== IGSF8 (Immunoglobulin superfamily member 8), Canis lupus ==

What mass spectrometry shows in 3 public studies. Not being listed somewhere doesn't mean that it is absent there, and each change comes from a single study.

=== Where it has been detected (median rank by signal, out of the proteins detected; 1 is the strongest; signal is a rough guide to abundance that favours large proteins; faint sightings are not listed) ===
* cerebrospinal fluid  no. 310 of 1000 (1 study)
* endothelial colony-forming cells  no. 4900 of 7200 (1 study)

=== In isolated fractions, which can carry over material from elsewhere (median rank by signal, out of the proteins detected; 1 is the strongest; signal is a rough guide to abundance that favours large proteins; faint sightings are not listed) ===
* dog uterine stromal cells, extracellular vesicles  no. 23 of 2200 (1 study)
* cerebrospinal fluid, depleted of abundant proteins  no. 290 of 1100 (1 study)

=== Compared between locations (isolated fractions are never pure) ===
* SEC fraction 3 (EV-enriched) vs intact CSF, in pooled cerebrospinal fluid from dogs: 3.6× lower (n=3)
* SEC fraction 3 vs SEC fraction 5, in pooled cerebrospinal fluid from dogs: 5× higher (n=3)